ADCY3 Adenylate cyclase type 3, Homo sapiens

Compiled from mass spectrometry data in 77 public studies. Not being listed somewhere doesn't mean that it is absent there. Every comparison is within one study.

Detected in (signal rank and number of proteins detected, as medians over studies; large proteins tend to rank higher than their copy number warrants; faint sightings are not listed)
- soleus muscle	#1300 of 5800 (1 study)
- hCMEC/D3 cells	#1600 of 3200 (1 study)
- aortic smooth muscle cells	#2600 of 5300 (1 study)
- THP-1 macrophages	#3300 of 7100 (1 study)
- THP-1 macrophages (Homo sapiens with Vaccinia virus)	#3400 of 7200 (1 study)
- thoracic aorta	#3400 of 6800 (1 study)
- COR-L24 cells	#4100 of 8500 (1 study)
- N/TERT-1 keratinocytes	#3700 of 6900 (1 study)
- HEK293T cells	#4000 of 7100 (4 studies, 3100 to 6600)
- MCF10A cells	#3600 of 5600 (1 study)
- HT-1080 cells	#4400 of 8500 (2 studies, 4300 to 4500)
- SUM159PT cells	#3600 of 5600 (1 study)
- iPSC-derived cardiomyocytes	#3700 of 6000 (1 study)
- Ishikawa cells	#4200 of 6800 (1 study)
- SU.86.86 cells	#4500 of 7900 (1 study)
- T-REx-293 cells	#5000 of 8900 (1 study)
- MDA-MB-468 cells	#4800 of 8200 (2 studies, 3800 to 5900)
- SW1463 cells	#5000 of 8600 (1 study)
- Huh7 cells	#4600 of 7200 (1 study)
- KYSE-270 cells	#4900 of 8300 (1 study)
- OV231 cells	#4700 of 7200 (1 study)
- fibroblasts	#4900 of 7600 (1 study)
- NCI-H1568 cells	#4800 of 7200 (1 study)
- 1321N1 cells	#5900 of 11000 (1 study)
- mesenchymal stem cells	#4700 of 6800 (1 study)
- SaOS-2 cells	#4900 of 7000 (1 study)
- HEK293 cells	#5700 of 9500 (2 studies, 5300 to 6100)
- SK-MEL-28 cells	#6200 of 11000 (1 study)
- KCNR cells	#5600 of 8700 (1 study)
- RC-K8 cells	#5400 of 7800 (1 study)
- prefrontal cortex	#5700 of 8500 (1 study)
- HCT116 cells	#6500 of 11000 (1 study)
- A549 cells (Homo sapiens with Influenza A virus)	#5900 of 8600 (1 study)
- MIA PaCa-2 cells	#5900 of 8600 (1 study)
- MAST109 cells	#6000 of 8700 (1 study)
- kidney tubular epithelial cells	#6400 of 9200 (1 study)
- LS180 cells	#7200 of 11000 (1 study)

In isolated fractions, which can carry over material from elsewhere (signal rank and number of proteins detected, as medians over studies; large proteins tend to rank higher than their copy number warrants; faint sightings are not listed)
- SEM cells, cell surface	#340 of 2400 (1 study)
- HaCaT cells, cell surface	#240 of 1100 (1 study)
- pancreatic stellate cells, cell surface	#340 of 1800 (1 study)
- KOPN-8 cells, cell surface	#400 of 2100 (1 study)
- TOM-1 cells, cell surface	#430 of 2300 (1 study)
- plasma cells, cell surface	#560 of 3500 (1 study)
- SUP-B15 cells, cell surface	#480 of 2300 (1 study)
- REH cells, cell surface	#500 of 2300 (1 study)
- BEL-1 cells, cell surface	#650 of 2300 (1 study)
- T128 cells, cell surface	#720 of 2800 (1 study)
- A549 cells, early endosomes (Homo sapiens with Influenza A virus)	#1200 of 7400 (1 study)
- neuroblastoma xenograft, plasma membrane	#980 of 4500 (1 study)
- A549 cells, late endosomes (Homo sapiens with Influenza A virus)	#1300 of 7200 (1 study)
- RS4;11 cells, cell surface	#780 of 2600 (1 study)
- L363 cells, cell surface	#850 of 3000 (1 study)
- HEK293T cells, REEP5-positive ER membrane vesicles	#1000 of 3700 (1 study)

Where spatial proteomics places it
- plasma membrane	Flp-In 293 cells, U2OS cells, NCI-H322 cells, U251 cells, HEK293 cells
- endoplasmic reticulum (UniProt gives cell membrane and cytoplasm)	A549 cells

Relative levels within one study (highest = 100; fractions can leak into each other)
- HCC70 cells 100, HCC1569 cells 67, HCC1937 cells 56, LCC2 cells 45, down to SK-BR-3 cells 26
- TOM-1 cells cell surface 100, SEM cells cell surface 74, KOPN-8 cells cell surface 64, REH cells cell surface 57, down to EBV B lymphoblastoid cells cell surface 4
- MOLT-16 cells 100, HAL-01 cells 78, MHH-CALL-2 cells 75, NALL-1 cells 74, down to RPMI-8402 cells 23
- fractions of HEK293T cells: REEP5-positive ER membrane vesicles 100, microsomes 31, whole 19
- fractions of HEK293T cells: SEC61b-positive ER membrane vesicles 100, microsomes 32, whole 21

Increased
- MG132 (from 2 h after infection) vs no MG132, in vaccinia virus infection at 12 h — human HFFF-TERT fibroblasts — 1.4× (n=3)
- day 1 vs day 0 of neuronal differentiation — H9 human embryonic stem cells differentiating into induced neurons by NGN2 induction — 1.5× (n=2)
- day 2 vs day 0 of neuronal differentiation — H9 human embryonic stem cells differentiating into induced neurons by NGN2 induction — 2.2× (n=2)
- day 4 vs day 0 of neuronal differentiation — H9 human embryonic stem cells differentiating into induced neurons by NGN2 induction — 1.6× (n=2)
- day 6 vs day 0 of neuronal differentiation — H9 human embryonic stem cells differentiating into induced neurons by NGN2 induction — 1.5× (n=2)
- MYLIP knockdown vs non-targeting control — lysosomes isolated by Lyso-IP from human K562 CRISPRi cells (total lysosomal extract) — 1.5× (n=3)
- 5 uM brequinar (24 h) vs DMSO — human PaTu-8988T pancreatic cancer cells — 1.4× (n=3)

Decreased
- term vs second trimester gestation — extracellular vesicles isolated from human amniotic fluid — quantified only in Second trimester (n=6)
- covalent PIN1 inhibitor CL41 vs DMSO — cultured human cells — 1.4× (n=2)
- 5 µM FRB44 vs untreated — patient-derived GNS166 glioma stem cells cultured as adherent neural stem cell cultures — 2.1× (n=4)
- 5 µM FRB56 vs untreated — patient-derived GNS166 glioma stem cells cultured as adherent neural stem cell cultures — 2.2× (n=4)
- gefitinib-resistant HCC827/GR vs parental HCC827 — human HCC827 lung adenocarcinoma cells — quantified only in HCC827 parental (n=3)
- CB039 (24 h) vs DMSO — human HCT-116 colon cancer cells — 1.7× (n=4)
- auxin-induced UPF1 depletion (15 h) vs DMSO — human HCT116 cells with auxin-inducible degron-tagged UPF1 — 1.7× (n=5)
- auxin-induced UPF1 depletion (18 h) vs DMSO — human HCT116 cells with auxin-inducible degron-tagged UPF1 — 1.6× (n=5)
- cycloheximide (100 µg/ml, 24 h) vs DMSO — human HEK293 cells — 1.3× (n=3)
- CC-885 (1 µM, 24 h) vs DMSO — human HEK293 cells — 1.3× (n=3)
- COX6B1 knockout vs wild type — human HEK293 cells — quantified only in Wild type (n=3)
- hypoxia (1% O2, 1 week) vs normoxia (21% O2) — human HEK293 wild-type cells — 2.2× (n=3)
- doxycycline-induced AFG3L2 E408Q vs uninduced (DMSO) — human HEK cells with inducible His-tagged AFG3L2 — 1.6× (n=5)
- TSPAN3 overexpression vs CD63 overexpression — extracellular vesicles from human HEK-293T cells — 1.8× (n=3)
- PHD2 and GSTP1 double knockout vs control — human HT29 colorectal cancer cells — 1.8× (n=3)
- day 7 of neuronal differentiation vs undifferentiated iPSCs — human KOLF2.1J iPSCs differentiated into neurons in culture — 1.7× (n=5)
- TGF-β1 (10 days) vs untreated — human MCF10A cells — 1.4× (n=2)
- palbociclib (24 h) vs DMSO — human MM.1S multiple myeloma cells — 1.3× (n=2)
- YKL-06-102 (24 h) vs DMSO — human MM.1S multiple myeloma cells — 1.4× (n=2)
- 5 uM brequinar (7 days) vs DMSO — human PaTu-8902 pancreatic cancer cells — 1.6× (n=3)
- compound T (48 h) vs DMSO — human PC3 cells — 1.9× (n=3)
- differentiation for 10 days vs undifferentiated, wild type — human SH-SY5Y neuroblastoma cells — 1.7× (n=3)
- acidic pH 6.4 vs pH 7.4, both in hypoxia — human SW1222 colorectal cancer cells — 1.6× (n=3)
- temozolomide for 6 days vs untreated — human U251 glioblastoma cells under continuous temozolomide treatment — 1.9× (n=5)
- temozolomide for 10 days vs untreated — human U251 glioblastoma cells under continuous temozolomide treatment — 2.2× (n=5)
- reconditioning with whole blood vs decellularized — tissue-engineered human veins — 1.4× (n=15)

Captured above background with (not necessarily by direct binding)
- biotin vs no biotin in MyrPalm-BirA* cells — streptavidin pull-downs from sucrose-gradient fractions of human cells expressing MyrPalm-BirA* — quantified only in MyrPalm plus biotin (n=3)
- MyrPalm-BirA* with biotin vs non-targeted BirA* — streptavidin pull-downs from sucrose-gradient fractions of human cells expressing MyrPalm-BirA* vs streptavidin pull-downs from sucrose-gradient fractions of human cells expressing BirA* — quantified only in MyrPalm plus biotin (n=2)
- LYN-miniTurbo pull-down vs GFP-miniTurbo, both DMSO — streptavidin pull-downs of miniTurbo proximity labelling in human Flp-In T-REx 293 cells — 3.2× (n=3)
- biotinylated glycoproteins vs non-biotinylated background, parental cells — cell surface of human 293T cells — 70× (n=4)
- biotinylated glycoproteins vs non-biotinylated background, TECPR2 mutant cells — cell surface of human 293T cells — 100× (n=4)
- TurboID-TMEM120A vs TurboID-NES — streptavidin pull-downs from ER membrane fractions of human HEK293T cells treated with oleic acid — 4.5× (n=3)

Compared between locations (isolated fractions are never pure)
- milk fat globule membrane fraction vs intact milk fat globules — washed milk fat globules from human breast milk — 2× higher (n=12)
- nuclear vs cytoplasmic fraction, mock-infected — Homo sapiens foreskin fibroblasts — 2× higher (n=3)
- microsomes vs cell lysate — human HEK293T cells expressing cleavable epitope-tagged REEP5 — 1.4× higher (n=3)
- extracellular vesicles vs whole cell lysate — Homo sapiens trophectoderm stem cells — quantified only in EVs (n=6)

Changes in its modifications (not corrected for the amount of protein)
- S525 phosphorylation (O60266): 10% serum (10 min) vs untreated — human HaCaT cells — 2.3× lower (n=4)
- S525 phosphorylation (O60266): 10% serum (10 min) vs untreated — human ML-1 cells — 2.6× lower (n=4)
- S525 phosphorylation (O60266): cisplatin for 24 h vs untreated, V5 control cells — human OVCAR5 ovarian cancer cells — 1.7× lower (n=4)
- S525 phosphorylation (O60266): cisplatin for 24 h vs untreated, V5-CT45 cells — human OVCAR5 ovarian cancer cells — 2.4× lower (n=4)
- S525 phosphorylation (O60266): copanlisib (24 h) vs vehicle control (24 h) — human pancreatic ductal adenocarcinoma cells — 2.3× lower (n=3)
- S525 phosphorylation (O60266): copanlisib plus subasumstat (24 h) vs vehicle control (24 h) — human pancreatic ductal adenocarcinoma cells — 2.2× lower (n=3)
- S525 phosphorylation (O60266): MRTX1257 (72 h) vs DMSO — human SW837 colorectal cancer cells — 1.4× lower (n=4)
- S580 phosphorylation (O60266): CRP-XL (10 µg/ml, 5 min) vs resting — washed blood platelets from healthy adult volunteers — 1.4× lower (n=5)